== Protein changes in human kidney organoids five days after recovery from hypoxia ==

Human iPSC-derived kidney organoids were exposed to 1% O2 from day 18 to day 20 of differentiation and then returned to normal oxygen for five days, and were compared at day 25 with organoids that had never left normoxia. This recovery phase is used to model maladaptive repair after ischaemic acute kidney injury, in which injured tubules fail to return to a normal state and drive inflammation and fibrosis.

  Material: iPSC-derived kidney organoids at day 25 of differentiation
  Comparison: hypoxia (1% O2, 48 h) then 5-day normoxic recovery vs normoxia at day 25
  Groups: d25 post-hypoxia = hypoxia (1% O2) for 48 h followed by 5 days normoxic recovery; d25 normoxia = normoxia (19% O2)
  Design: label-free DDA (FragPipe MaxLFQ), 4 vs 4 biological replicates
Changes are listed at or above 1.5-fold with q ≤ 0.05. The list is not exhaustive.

Of 3362 proteins compared, 107 were higher and 47 lower in “d25 post-hypoxia” than in “d25 normoxia”.

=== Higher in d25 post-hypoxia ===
  STX10 (Syntaxin-10) — 3.5-fold
  GLMN (Glomulin) — 3-fold
  APOE (Apolipoprotein E) — 2.9-fold
  GMPPA (Mannose-1-phosphate guanylyltransferase regulatory subunit alpha) — 2.9-fold
  EDIL3 (EGF-like repeat and discoidin I-like domain-containing protein 3) — 2.9-fold
  GPC6 (Glypican-6) — 2.8-fold
  MRPS35 (Small ribosomal subunit protein mS35) — 2.6-fold
  CXCL12 (Stromal cell-derived factor 1) — 2.5-fold
  EIF4G3 (Eukaryotic translation initiation factor 4 gamma 3) — 2.5-fold
  KRT7 (Keratin, type II cytoskeletal 7) — 2.4-fold
  RABEP1 (Rab GTPase-binding effector protein 1) — 2.4-fold
  SRGAP2 (SLIT-ROBO Rho GTPase-activating protein 2) — 2.4-fold
  VPS51 (Vacuolar protein sorting-associated protein 51 homolog) — 2.3-fold
  S100A6 (Protein S100-A6) — 2.2-fold
  CLU (Clusterin) — 2.2-fold
  FLAD1 (FAD synthase) — 2.2-fold
  C17orf75 (Protein Njmu-R1) — 2.2-fold
  POLR2I (DNA-directed RNA polymerase II subunit RPB9) — 2.2-fold
  COIL (Coilin) — 2.2-fold
  RAB6B (Ras-related protein Rab-6B) — 2.1-fold
  MVP (Major vault protein) — 2.1-fold
  MRPL40 (Large ribosomal subunit protein mL40) — 2.1-fold
  PYCARD (Apoptosis-associated speck-like protein containing a CARD) — 2-fold
  H2AC4 (Histone H2A type 1-B/E) — 2-fold
  ITGB6 (Integrin beta-6) — 2-fold
  FUCA1 (Tissue alpha-L-fucosidase) — 2-fold
  POFUT2 (GDP-fucose protein O-fucosyltransferase 2) — 1.9-fold
  MMS19 (MMS19 nucleotide excision repair protein homolog) — 1.9-fold
  DNAJC10 (DnaJ homolog subfamily C member 10) — 1.9-fold
  COG3 (Conserved oligomeric Golgi complex subunit 3) — 1.9-fold
  BLOC1S6 (Biogenesis of lysosome-related organelles complex 1 subunit 6) — 1.9-fold
  IPO4 (Importin-4) — 1.9-fold
  ANAPC1 (Anaphase-promoting complex subunit 1) — 1.9-fold
  H2AC21 (Histone H2A type 2-B) — 1.9-fold
  MTX2 (Metaxin-2) — 1.8-fold
  H2AC11 (Histone H2A type 1) — 1.8-fold
  LPCAT1 (Lysophosphatidylcholine acyltransferase 1) — 1.8-fold
  C19orf25 (UPF0449 protein C19orf25) — 1.8-fold
  LSM5 (U6 snRNA-associated Sm-like protein LSm5) — 1.8-fold
  DDX50 (ATP-dependent RNA helicase DDX50) — 1.8-fold
  MICOS13 (MICOS complex subunit MIC13) — 1.8-fold
  HEATR3 (HEAT repeat-containing protein 3) — 1.8-fold
  STAG2 (Cohesin subunit SA-2) — 1.8-fold
  DRG2 (Developmentally-regulated GTP-binding protein 2) — 1.7-fold
  TNPO3 (Transportin-3) — 1.7-fold
  PTPRS (Receptor-type tyrosine-protein phosphatase S) — 1.7-fold
  GTF2E2 (Transcription initiation factor IIE subunit beta) — 1.7-fold
  SELENOO (Protein adenylyltransferase SelO, mitochondrial) — 1.7-fold
  UACA (Uveal autoantigen with coiled-coil domains and ankyrin repeats) — 1.7-fold
  NCAPG (Condensin complex subunit 3) — 1.7-fold
  KRT18 (Keratin, type I cytoskeletal 18) — 1.7-fold
  BRAT1 (Integrator complex assembly factor BRAT1) — 1.7-fold
  RAP2A (Ras-related protein Rap-2a) — 1.7-fold
  MRPL9 (Large ribosomal subunit protein bL9m) — 1.7-fold
  RPS16 (Small ribosomal subunit protein uS9) — 1.7-fold
  MEST (Mesoderm-specific transcript homolog protein) — 1.7-fold
  DRAP1 (Dr1-associated corepressor) — 1.7-fold
  CAB39 (Calcium-binding protein 39) — 1.6-fold
  TOMM7 (Mitochondrial import receptor subunit TOM7 homolog) — 1.6-fold
  ITM2C (Integral membrane protein 2C) — 1.6-fold
  EP400 (E1A-binding protein p400) — 1.6-fold
  ATP6V1C1 (V-type proton ATPase subunit C 1) — 1.6-fold
  HEATR1 (HEAT repeat-containing protein 1) — 1.6-fold
  MROH1 (Maestro heat-like repeat-containing protein family member 1) — 1.6-fold
  MTOR (Serine/threonine-protein kinase mTOR) — 1.6-fold
  SLC2A1 (Solute carrier family 2, facilitated glucose transporter member 1) — 1.6-fold
  TGFBI (Transforming growth factor-beta-induced protein ig-h3) — 1.6-fold
  CNPY2 (Protein canopy homolog 2) — 1.6-fold
  TBC1D9B (TBC1 domain family member 9B) — 1.6-fold
  RRAGC (Ras-related GTP-binding protein C) — 1.6-fold
  DHX38 (Pre-mRNA-splicing factor ATP-dependent RNA helicase PRP16) — 1.6-fold
  HSPE1 (10 kDa heat shock protein, mitochondrial) — 1.6-fold
  LAMP1 (Lysosome-associated membrane glycoprotein 1) — 1.6-fold
  MZT2B (Mitotic-spindle organizing protein 2B) — 1.6-fold
  MFGE8 (Lactadherin) — 1.6-fold
  STOM (Stomatin) — 1.6-fold
  EMC2 (ER membrane protein complex subunit 2) — 1.6-fold
  BSDC1 (BSD domain-containing protein 1) — 1.6-fold
  MDK (Midkine) — 1.6-fold
  RFC1 (Replication factor C subunit 1) — 1.6-fold
  HGD (Homogentisate 1,2-dioxygenase) — 1.6-fold
  EXOSC8 (Exosome complex component RRP43) — 1.6-fold
  BGN (Biglycan) — 1.5-fold
  ATP5F1D (ATP synthase F(1) complex subunit delta, mitochondrial) — 1.5-fold
  HTRA2 (Serine protease HTRA2, mitochondrial) — 1.5-fold
  TSPAN3 (Tetraspanin-3) — 1.5-fold
  MRPS28 (Small ribosomal subunit protein bS1m) — 1.5-fold
  RPS7 (Small ribosomal subunit protein eS7) — 1.5-fold
  NENF (Neudesin) — 1.5-fold
  AKR1C3 (Aldo-keto reductase family 1 member C3) — 1.5-fold
  ATP5F1B (ATP synthase F(1) complex subunit beta, mitochondrial) — 1.5-fold
  HEATR6 (HEAT repeat-containing protein 6) — 1.5-fold
  TOP2A (DNA topoisomerase 2-alpha) — 1.5-fold

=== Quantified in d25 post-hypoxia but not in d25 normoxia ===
  PI4K2A (Phosphatidylinositol 4-kinase type 2-alpha) — 4/4 replicates
  S100A9 (Protein S100-A9) — 4/4 replicates
  IFI16 (Gamma-interferon-inducible protein 16) — 4/4 replicates
  GDF15 (Growth/differentiation factor 15) — 4/4 replicates
  CCN1 (CCN family member 1) — 4/4 replicates
  EPS8L1 (Epidermal growth factor receptor kinase substrate 8-like protein 1) — 4/4 replicates
  CHCHD6 (MICOS complex subunit MIC25) — 4/4 replicates
  RAB34 (Ras-related protein Rab-34) — 4/4 replicates
  NUP88 (Nuclear pore complex protein Nup88) — 4/4 replicates
  PUM3 (Pumilio homolog 3) — 4/4 replicates
  LRWD1 (Leucine-rich repeat and WD repeat-containing protein 1) — 4/4 replicates
  KIF13B (Kinesin-like protein KIF13B) — 4/4 replicates
  SLC27A3 (Long-chain fatty acid transport protein 3) — 4/4 replicates
  AFG2A (ATPase family gene 2 protein homolog A) — 4/4 replicates

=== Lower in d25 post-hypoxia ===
  PDLIM3 (PDZ and LIM domain protein 3) — 2.8-fold
  ACTA2 (Actin, aortic smooth muscle) — 2.2-fold
  TGFBR3 (Transforming growth factor beta receptor type 3) — 2.2-fold
  VAT1L (Synaptic vesicle membrane protein VAT-1 homolog-like) — 1.9-fold
  CLSTN1 (Calsyntenin-1) — 1.9-fold
  GCHFR (GTP cyclohydrolase 1 feedback regulatory protein) — 1.9-fold
  ACTC1 (Actin, alpha cardiac muscle 1) — 1.9-fold
  ALDH1A2 (Retinal dehydrogenase 2) — 1.9-fold
  CCDC12 (Coiled-coil domain-containing protein 12) — 1.8-fold
  NGFR (Tumor necrosis factor receptor superfamily member 16) — 1.8-fold
  PDXP (Chronophin) — 1.8-fold
  DDI2 (Protein DDI1 homolog 2) — 1.7-fold
  ZSCAN18 (Zinc finger and SCAN domain-containing protein 18) — 1.7-fold
  SCRN2 (Secernin-2) — 1.7-fold
  CRYM (Ketimine reductase mu-crystallin) — 1.7-fold
  URI1 (Unconventional prefoldin RPB5 interactor 1) — 1.7-fold
  PAX2 (Paired box protein Pax-2) — 1.7-fold
  PAWR (PRKC apoptosis WT1 regulator protein) — 1.7-fold
  CHCHD2 (Coiled-coil-helix-coiled-coil-helix domain-containing protein 2) — 1.7-fold
  PCK2 (Phosphoenolpyruvate carboxykinase [GTP], mitochondrial) — 1.7-fold
  PLTP (Phospholipid transfer protein) — 1.7-fold
  DYNLL2 (Dynein light chain 2, cytoplasmic) — 1.7-fold
  ATF7IP (Activating transcription factor 7-interacting protein 1) — 1.7-fold
  PKLR (Pyruvate kinase PKLR) — 1.7-fold
  FAM169A (Soluble lamin-associated protein of 75 kDa) — 1.6-fold
  ACSF2 (Medium-chain acyl-CoA ligase ACSF2, mitochondrial) — 1.6-fold
  CGNL1 (Cingulin-like protein 1) — 1.6-fold
  SP3 (Transcription factor Sp3) — 1.6-fold
  ITIH5 (Inter-alpha-trypsin inhibitor heavy chain H5) — 1.6-fold
  CRABP2 (Cellular retinoic acid-binding protein 2) — 1.6-fold
  EIF4EBP2 (Eukaryotic translation initiation factor 4E-binding protein 2) — 1.6-fold
  PTPRO (Receptor-type tyrosine-protein phosphatase O) — 1.6-fold
  DCTD (Deoxycytidylate deaminase) — 1.6-fold
  FHL1 (Four and a half LIM domains protein 1) — 1.6-fold
  LUM (Lumican) — 1.6-fold
  CD81 (CD81 antigen) — 1.6-fold
  EFNB1 (Ephrin-B1) — 1.6-fold
  TPPP3 (Tubulin polymerization-promoting protein family member 3) — 1.6-fold
  NEBL (Nebulette) — 1.6-fold
  GAMT (Guanidinoacetate N-methyltransferase) — 1.6-fold
  CYB5R2 (NADH-cytochrome b5 reductase 2) — 1.6-fold
  NPHS2 (Podocin) — 1.5-fold
  CLIC5 (Chloride intracellular channel protein 5) — 1.5-fold
  EXOSC5 (Exosome complex component RRP46) — 1.5-fold
  RPE (Ribulose-phosphate 3-epimerase) — 1.5-fold
  MAPK8IP3 (C-Jun-amino-terminal kinase-interacting protein 3) — 1.5-fold

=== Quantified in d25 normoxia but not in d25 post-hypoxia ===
  NAPRT (Nicotinate phosphoribosyltransferase) — 4/4 replicates

GDF15, S100A9, CCN1 and IFI16 were detected only in recovered organoids, and clusterin, KRT7, ITGB6, CXCL12 and PYCARD are higher, a pattern of epithelial stress and inflammatory signalling. Smooth-muscle and muscle-like proteins (ACTA2, ACTC1, PDLIM3, FHL1, NEBL) and the nephron transcription factor PAX2 are lower. Part of the difference resembles the less mature state of younger organoids, so delayed maturation and shifts in cell-type composition contribute alongside injury.